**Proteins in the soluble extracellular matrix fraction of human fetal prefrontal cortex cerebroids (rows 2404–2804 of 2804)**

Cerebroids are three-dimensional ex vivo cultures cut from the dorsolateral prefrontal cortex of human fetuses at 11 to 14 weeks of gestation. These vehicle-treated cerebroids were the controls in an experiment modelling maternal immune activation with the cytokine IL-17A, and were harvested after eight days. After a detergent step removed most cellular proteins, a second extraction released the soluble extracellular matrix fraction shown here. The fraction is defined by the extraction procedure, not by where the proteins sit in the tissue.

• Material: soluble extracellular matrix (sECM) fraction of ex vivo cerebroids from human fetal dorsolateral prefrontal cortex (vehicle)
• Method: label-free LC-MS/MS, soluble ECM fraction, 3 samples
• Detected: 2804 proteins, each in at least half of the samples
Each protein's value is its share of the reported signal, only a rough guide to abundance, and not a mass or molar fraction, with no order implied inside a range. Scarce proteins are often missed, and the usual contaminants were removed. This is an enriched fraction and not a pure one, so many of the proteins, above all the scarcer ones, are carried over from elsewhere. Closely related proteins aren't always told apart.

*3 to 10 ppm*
gene,accession,usual_location
ABHD16A,O95870,membrane
ACBD3,Q9H3P7,Golgi and mitochondrion
ACSL1,P33121,mitochondrion and peroxisome
AGPAT5,Q9NUQ2,endoplasmic reticulum and nucleus
ALDH1L2,Q3SY69,mitochondrion
ALDH4A1,P30038,mitochondrion
ASAH1,Q13510,lysosome and secreted
ASH2L,H0YBF6,
ATP13A1,Q9HD20,endoplasmic reticulum
BICD1,Q96G01,Golgi
BNIP1,Q12981,endoplasmic reticulum and mitochondrion
C16orf62,E7EWW0,
CAB39L,Q9H9S4,
CAMLG,P49069,endoplasmic reticulum
CAPN5,E7EV01,
CC2D1A,Q6P1N0,cytoplasm and nucleus
CDC40,O60508,nucleus
CELF4,Q9BZC1,nucleus and cytoplasm
CHID1,Q9BWS9,secreted and lysosome
CKMT1A,P12532,mitochondrion
COG2,Q14746,Golgi
CUL5,Q93034,nucleus
DHX38,Q92620,nucleus
DNAJC13,O75165,early endosome and early endosome membrane
EEA1,Q15075,cytoplasm and early endosome membrane
EFNB2,P52799,cell membrane and cell junction
EIF1AY,O14602,cytoplasm
EIF2B2,P49770,cytoplasm and cytosol
EIF4B,E7EX17,
ELMOD2,Q8IZ81,
EMX1,Q04741,nucleus and cytoplasm
EPB41L2,O43491,cytoplasm and cytoskeleton
EPN3,Q9H201,cytoplasm and perinuclear region
EPPK1,P58107,cytoplasm and cytoskeleton
ERO1A,Q96HE7,endoplasmic reticulum and Golgi
ESYT1,Q9BSJ8,endoplasmic reticulum and cell membrane
GABRA3,P34903,postsynaptic cell membrane and cell membrane
GDPD1,Q8N9F7,cytoplasm and membrane
GNG12,Q9UBI6,cell membrane
GOLGA5,Q8TBA6,Golgi
GOLGB1,Q14789,Golgi
GSS,P48637,
HDHD5,Q9BXW7,
HIKESHI,Q53FT3,cytoplasm and cytosol
HOOK3,Q86VS8,cytoplasm and cytoskeleton
HSDL2,Q6YN16,peroxisome and mitochondrion
IDH3B,A0A087WZN1,
ILKAP,Q9H0C8,cytoplasm
KAZN,A0A1B0GWK2,
KGD4,P82909,mitochondrion
KSR1,Q8IVT5,cytoplasm and membrane
KYAT1,B7Z4W5,
LYPLA1,O75608,cytoplasm and cell membrane
MADD,Q8WXG6,cell membrane and cytoplasm
MAP2K6,P52564,nucleus and cytoplasm
MARK1,A0A087X0I6,
MESD,Q14696,endoplasmic reticulum
MKI67,P46013,chromosome and nucleus
MORF4L1,Q9UBU8,nucleus
MT-ND5,P03915,mitochondrion
MTMR9,Q96QG7,cytoplasm and cell projection
MYCBP2,O75592,nucleus and cell projection
MYL6B,P14649,
NAP1L5,Q96NT1,nucleus
NCAPG,Q9BPX3,nucleus and cytoplasm
NOL9,Q5SY16,nucleus and nucleolus
NRBP2,Q9NSY0,cytoplasm
NUDCD1,Q96RS6,cytoplasm and nucleus
NUDCD3,Q8IVD9,
OSBPL6,Q9BZF3,cytoplasm and cytosol
P4HA1,P13674,endoplasmic reticulum
PANX1,Q96RD7,cell membrane and endoplasmic reticulum
PATZ1,Q9HBE1,nucleus
PDCL,Q13371,cell projection and cilium
PDE1C,A0A0A0MS69,
PDP1,Q9P0J1,mitochondrion
PDPK1,O15530,cytoplasm and nucleus
PGM2,Q96G03,cytoplasm and cytosol
PIGS,Q96S52,endoplasmic reticulum
PIP5K1C,O60331,cell membrane and endomembrane system
PLCG1,P19174,cell projection and lamellipodium
PMPCB,G3V0E4,
PPFIA3,O75145,cytoplasm and cytoplasmic vesicle
PPP1R1B,Q9UD71,cytoplasm
PPP1R21,Q6ZMI0,early endosome
PPP6R2,O75170,cytoplasm
PPT1,A0A286YFF7,
PRKAA1,Q13131,cytoplasm and nucleus
PRKACA,P17612,cytoplasm and cell membrane
PRP4K,Q13523,nucleus and chromosome
PRRC2C,Q9Y520,cytoplasm and stress granule
PSMB7,Q99436,cytoplasm and nucleus
PTRHD1,Q6GMV3,
PURB,Q96QR8,nucleus
RABGAP1L,Q5R372,cytoplasmic vesicle and early endosome
RAD50,Q92878,nucleus and chromosome
RANBP3,Q9H6Z4,cytoplasm and nucleus
RANBP6,O60518,cytoplasm and nucleus
RAP2B,P61225,recycling endosome membrane
RAPGEF1,Q13905,early endosome
REPIN1,Q9BWE0,nucleus and cytoplasm
RETREG2,Q8NC44,endoplasmic reticulum
RFC1,P35251,nucleus
RFC5,P40937,nucleus
RNPEP,Q9H4A4,secreted
ROCK2,O75116,cytoplasm and cell membrane
RP2,O75695,cell membrane and cell projection
RRAGA,Q7L523,cytoplasm and nucleus
RTCA,O00442,nucleus and nucleoplasm
RUFY2,H0YD93,
SCAI,Q8N9R8,membrane and nucleus
SCFD2,Q8WU76,
SEC23IP,Q9Y6Y8,cytoplasmic vesicle and copii-coated vesicle membrane
SEC62,Q99442,endoplasmic reticulum
SH2B1,Q9NRF2,cytoplasm and membrane
SH3BGRL3,Q9H299,cytoplasm and cytosol
SIRT3,Q9NTG7,mitochondrion
SKIC3,Q6PGP7,cytoplasm and nucleus
SLC25A25,Q6KCM7,mitochondrion
SLC4A7,Q9Y6M7,basolateral cell membrane and apical cell membrane
SMARCC1,Q92922,nucleus and cytoplasm
SNRPB2,P08579,nucleus
SORBS1,Q9BX66,cell junction and adherens junction
SP3,Q02447,nucleus and pml body
SPAST,Q9UBP0,membrane and endoplasmic reticulum
SPOCK1,Q08629,secreted and extracellular space
SRPK2,P78362,cytoplasm and nucleus
SRPRA,P08240,endoplasmic reticulum
STX18,Q9P2W9,endoplasmic reticulum and Golgi
SUMF2,J3KQJ1,
SUPT5H,O00267,nucleus
TCOF1,E7ETY2,
TEX10,Q9NXF1,nucleus and nucleoplasm
THOC2,Q8NI27,nucleus and cytoplasm
THOP1,P52888,cytoplasm
TIGAR,Q9NQ88,cytoplasm and nucleus
TM9SF2,Q99805,endosome membrane and Golgi
TM9SF4,Q92544,membrane and Golgi
TMED4,Q7Z7H5,endoplasmic reticulum
TMEM132A,Q24JP5,Golgi and endoplasmic reticulum
TNIK,Q9UKE5,nucleus and cytoplasm
TOP2A,P11388,cytoplasm and nucleus
TSC2,P49815,lysosome and cytoplasm
TTYH3,Q9C0H2,cell membrane
TUBA8,V9GZ17,
TUSC3,Q13454,endoplasmic reticulum
UTP14A,Q9BVJ6,nucleus and nucleolus
UTP15,H0Y8P4,
UTP4,H3BSH7,
VAV2,P52735,
VCL,P18206,cell membrane and cell junction
VPS11,A0A087WXL6,
VPS13C,Q709C8,mitochondrion and lipid droplet
VPS25,Q9BRG1,cytoplasm and endosome membrane
VPS33A,Q96AX1,cytoplasmic vesicle and late endosome membrane
WASHC5,Q12768,cytoplasm and cytosol
WNK1,Q9H4A3,cytoplasm and nucleus
ZEB1,P37275,nucleus
ZMYND8,Q9ULU4,nucleus and chromosome
ZNF24,P17028,nucleus

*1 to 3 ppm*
gene,accession,usual_location
AATF,Q9NY61,nucleus and nucleolus
ADSS2,P30520,cytoplasm and mitochondrion
AGPS,O00116,peroxisome
AGTPBP1,J3KNS1,
ANK3,Q12955,cytoplasm and cytoskeleton
ANKRD50,Q9ULJ7,endosome
APOE,P02649,secreted and extracellular space
ARFGAP3,Q9NP61,cytoplasm and Golgi
ARMC10,Q8N2F6,endoplasmic reticulum and mitochondrion
ARRB1,P49407,cytoplasm and nucleus
ATG7,O95352,cytoplasm and preautophagosomal structure
ATP1A2,P50993,membrane and cell membrane
ATP2B2,Q01814,cell membrane and synapse
ATP9A,O75110,early endosome membrane and recycling endosome membrane
ATRX,P46100,nucleus and chromosome
BCAT1,P54687,cytoplasm
BRIX1,Q8TDN6,nucleus and nucleolus
BRWD1,Q9NSI6,cytoplasm and nucleus
CADM1,X5DQS5,
CASP3,P42574,cytoplasm
CCDC124,Q96CT7,cytoplasm and cytoskeleton
CCDC50,Q8IVM0,cytoplasm
CDC23,Q9UJX2,
CDK13,Q14004,nucleus
CDK6,Q00534,cytoplasm and nucleus
CELSR3,Q9NYQ7,cell membrane
CFDP1,Q9UEE9,chromosome and centromere
CHD2,O14647,nucleus
CHD7,Q9P2D1,nucleus and nucleolus
CIP2A,A0A087X211,
CLCN6,P51797,late endosome membrane
CNTNAP2,Q9UHC6,membrane and cell projection
CRAT,P43155,endoplasmic reticulum and peroxisome
CRYL1,Q9Y2S2,cytoplasm
CUL1,Q13616,
CUL4A,Q13619,
DCTPP1,Q9H773,mitochondrion and nucleus
DHX57,Q6P158,
DIP2B,Q9P265,cell projection and dendrite
DIS3L2,Q8IYB7,cytoplasm and p-body
DNAJC9,Q8WXX5,nucleus and cytoplasm
DNPH1,O43598,cytoplasm and nucleus
DOLPP1,Q86YN1,endoplasmic reticulum
DST,Q03001,cytoplasm and cytoskeleton
DTD1,Q8TEA8,nucleus and cytoplasm
DVL2,O14641,cell membrane and cytoplasm
ECPAS,J3KN16,
EHD3,Q9NZN3,recycling endosome membrane and cell membrane
ELP1,O95163,cytoplasm and nucleus
EMX2,Q04743,nucleus and cell projection
ENC1,O14682,nucleus and cytoplasm
EP400,Q96L91,nucleus
EPHB2,P29323,cell membrane and cell projection
ERH,P84090,nucleus
EXOSC6,Q5RKV6,cytoplasm and nucleus
F8W031,F8W031,
FDXR,A0A0A0MSZ4,
FHIP2A,Q5W0V3,
FLAD1,Q8NFF5,mitochondrion and cytoplasm
FMR1,Q06787,cytoplasm and cytoplasmic ribonucleoprotein granule
FNTA,P49354,
FRMD4A,Q9P2Q2,cytoplasm and cytoskeleton
FUCA1,P04066,lysosome
GAA,P10253,lysosome
GABARAP,O95166,cytoplasmic vesicle and autophagosome membrane
GALC,P54803,lysosome
GET4,Q7L5D6,cytoplasm and cytosol
GLRX,P35754,cytoplasm
GLS,O94925,mitochondrion and cytoplasm
GPC6,Q9Y625,cell membrane and secreted
GPR89A,B7ZAQ6,Golgi
H3F3B,K7EP01,
HDGFL3,Q9Y3E1,nucleus
IAH1,Q2TAA2,
ICA1L,Q8NDH6,
IER3IP1,Q9Y5U9,endoplasmic reticulum
IPO11,Q9UI26,cytoplasm and nucleus
IWS1,Q96ST2,nucleus
KDSR,Q06136,endoplasmic reticulum
KIF1BP,A0A1B0GUA3,
KIF23,Q02241,nucleus and cytoplasm
L2HGDH,Q9H9P8,mitochondrion
LANCL2,Q9NS86,nucleus and cytoplasm
LDAH,B5MDU6,
LEMD3,Q9Y2U8,nucleus
LRP8,Q14114,cell membrane and secreted
LRRC1,Q9BTT6,cytoplasm and membrane
LRSAM1,Q6UWE0,cytoplasm
LSAMP,H3BLU2,
LZIC,Q8WZA0,
LZTFL1,Q9NQ48,cytoplasm
MACROD1,Q9BQ69,nucleus
MAEA,E7ESC7,
MBOAT7,Q96N66,endoplasmic reticulum
ME3,Q16798,mitochondrion
MEAK7,Q6P9B6,membrane and cytoplasm
MEN1,O00255,nucleus
MEST,Q5EB52,endoplasmic reticulum
MFAP1,P55081,nucleus
MLLT11,Q13015,nucleus and cytoplasm
MOCS3,O95396,cytoplasm and cytosol
MON2,A0A286YFF8,
MOXD1,Q6UVY6,endoplasmic reticulum
MTAP,B4DUC8,
MYO9B,M0R0P8,
NAE1,Q13564,cell membrane
NAV1,Q8NEY1,cytoplasm and cytoskeleton
NIT2,Q9NQR4,cytoplasm
NLN,Q9BYT8,mitochondrion and cytoplasm
NR2F1,P10589,nucleus
NUCKS1,Q9H1E3,nucleus and chromosome
NUP43,Q8NFH3,chromosome and centromere
OAT,P04181,mitochondrion
PCYT2,Q99447,
PHYHIPL,Q96FC7,
PIGK,Q92643,endoplasmic reticulum
PIGT,A0A1W2PNP0,
PIK3R4,Q99570,late endosome and cytoplasmic vesicle
PIP4K2C,Q8TBX8,endoplasmic reticulum and cytoplasm
PLCD1,P51178,
PMPCA,Q10713,mitochondrion
PNPLA6,Q8IY17,endoplasmic reticulum
PNPLA8,Q9NP80,endoplasmic reticulum and mitochondrion
POLB,P06746,nucleus and cytoplasm
PPOX,P50336,mitochondrion
PPP1R14B,Q96C90,cytoplasm
PPP1R9A,Q9ULJ8,cytoplasm and cytoskeleton
PPP5C,P53041,nucleus and cytoplasm
PPP6R3,Q5H9R7,cytoplasm and nucleus
PRCP,P42785,lysosome
PREPL,Q4J6C6,cytoplasm and cytosol
PRRT2,Q7Z6L0,cell membrane and presynaptic cell membrane
PTDSS1,P48651,endoplasmic reticulum
PTN,P21246,secreted
PTPA,Q15257,cytoplasm and nucleus
QNG1,Q5T6V5,
RAB3D,O95716,cell membrane
RAB6D,Q53S08,
RBBP5,Q15291,nucleus
RBM3,P98179,nucleus and cytoplasm
RDH13,Q8NBN7,mitochondrion
RIMOC1,A6NDU8,cytoplasm and cytosol
RPL26L1,Q9UNX3,
RRP12,Q5JTH9,nucleus and nucleolus
RRP1B,Q14684,nucleus and nucleolus
SCAMP3,O14828,membrane
SEC24A,O95486,cytoplasmic vesicle and copii-coated vesicle membrane
SEPTIN8,Q92599,cytoplasm and cytoskeleton
SERINC1,Q9NRX5,endoplasmic reticulum
SH3BGRL,O75368,cytoplasm and cytosol
SLC27A1,Q6PCB7,cell membrane and endomembrane system
SLC44A1,Q8WWI5,cell membrane and mitochondrion
SLC4A8,Q2Y0W8,apical cell membrane and basolateral cell membrane
SMARCD3,Q6STE5,nucleus
SOX11,P35716,nucleus
SOX3,P41225,nucleus
STARD9,Q9P2P6,cytoplasm and cytoskeleton
STK4,Q13043,cytoplasm and nucleus
TAF15,Q92804,nucleus and cytoplasm
TBC1D1,Q86TI0,nucleus
TCF4,E9PH57,
TENM4,Q6N022,cell membrane and cell projection
THOC6,Q86W42,nucleus
THUMPD1,Q9NXG2,
TMBIM6,P55061,endoplasmic reticulum
TMEM167A,Q8TBQ9,Golgi
TMEM201,Q5SNT2,nucleus and cytoplasm
TMOD3,Q9NYL9,cytoplasm and cytoskeleton
TMSB4X,P62328,cytoplasm and cytoskeleton
TP53I3,Q53FA7,
TPM1,H0YK48,
TPP1,O14773,lysosome and melanosome
TRAPPC11,Q7Z392,Golgi
TXLNA,P40222,
UNC45A,A0A1W2PNX8,
UPF2,Q9HAU5,cytoplasm and perinuclear region
USP24,Q9UPU5,
VIRMA,Q69YN4,nucleus and nucleoplasm
VMA21,Q3ZAQ7,endoplasmic reticulum and cytoplasmic vesicle
VPS26A,O75436,cytoplasm and endosome membrane
VPS4B,O75351,late endosome membrane
WASF2,Q9Y6W5,cytoplasm and cytoskeleton
WTAP,Q15007,nucleus and nucleoplasm
YTHDF1,Q9BYJ9,cytoplasm and p-body
ZC3H7B,Q9UGR2,nucleus
ZNF358,Q9NW07,nucleus

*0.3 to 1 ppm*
gene,accession,usual_location
ACOT2,A0A087X0W7,
ACSL4,O60488,mitochondrion and peroxisome
AGO1,Q9UL18,cytoplasm and p-body
ANAPC5,Q9UJX4,nucleus and cytoplasm
C11orf68,Q9H3H3,
CNOT10,Q9H9A5,cytoplasm and nucleus
DCAF1,Q9Y4B6,cytoplasm and nucleus
DHX29,A0A087WYN9,
DIP2C,A0A0U1RQW6,
DLG2,Q15700,cell membrane and postsynaptic density
DNAJC7,Q99615,cytoplasm and nucleus
DOP1B,Q9Y3R5,early endosome membrane and Golgi
EIF2B5,Q13144,cytoplasm and cytosol
FNDC3A,Q9Y2H6,Golgi
GK,P32189,mitochondrion and nucleus
GRIK3,Q13003,cell membrane and postsynaptic cell membrane
HEATR3,Q7Z4Q2,
HECTD1,A0A087X2H1,
HPCA,P84074,cytoplasm and cytosol
HYPK,Q9NX55,nucleus and cytoplasm
INTS4,Q96HW7,nucleus and cytoplasm
ITCH,Q96J02,cell membrane and cytoplasm
KHDRBS2,Q5VWX1,nucleus
KIF13B,Q9NQT8,cytoplasm and cytoskeleton
LSM2,Q9Y333,nucleus
MAU2,Q9Y6X3,nucleus and nucleoplasm
NAPRT,G5E977,
NARS2,Q96I59,mitochondrion
NISCH,Q9Y2I1,cell membrane and cytoplasm
NOP9,Q86U38,
PLXNA3,P51805,cell membrane
PSAP,C9JIZ6,
PTMA,H7C2N1,
QARS1,P47897,cytoplasm and cytosol
ROCK1,Q13464,cytoplasm and cytoskeleton
S100A14,Q9HCY8,cytoplasm
SLC27A4,Q6P1M0,endoplasmic reticulum
SLC41A3,Q96GZ6,mitochondrion
SOS1,Q07889,
STK39,Q9UEW8,cytoplasm and nucleus
STOM,P27105,cell membrane and cytoplasm
TCEAL5,Q5H9L2,nucleus
TGFBRAP1,Q8WUH2,cytoplasm and early endosome
TKFC,Q3LXA3,
TM7SF2,O76062,microsome membrane and endoplasmic reticulum
TMEM30A,Q9NV96,membrane and cell membrane
TRIP13,Q15645,
UBR5,O95071,nucleus and cytoplasm
USP15,Q9Y4E8,cytoplasm and nucleus
VPS8,C9JJN9,

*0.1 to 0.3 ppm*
symbol,protein_id,usual_location
GTF3C3,Q9Y5Q9,nucleus
HERC4,Q5GLZ8,cytoplasm and cytosol
IGSF21,Q96ID5,postsynaptic cell membrane
POGLUT3,Q7Z4H8,endoplasmic reticulum
SMG1,Q96Q15,nucleus and cytoplasm